# At5g20970 HSP20-like chaperones superfamily protein in Arabidopsis thaliana

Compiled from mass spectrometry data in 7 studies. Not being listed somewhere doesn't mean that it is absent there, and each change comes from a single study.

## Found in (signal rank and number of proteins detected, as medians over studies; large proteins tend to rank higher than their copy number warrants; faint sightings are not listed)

whole plant — no. 3400 of 10000 (1 study)
root — no. 3100 of 5700 (4 studies, 1800 to 4700)

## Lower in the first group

Arabidopsis thaliana plants | nitrogen starvation vs control with nitrogen, in atg7 knockout | 2x (n=4)

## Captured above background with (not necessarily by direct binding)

streptavidin pull-downs of biotinylated proteins from Arabidopsis thaliana seedlings expressing TurboID | ERC1-TurboID pull-down vs TurboID alone | quantified only in ERC1-TurboID (n=3)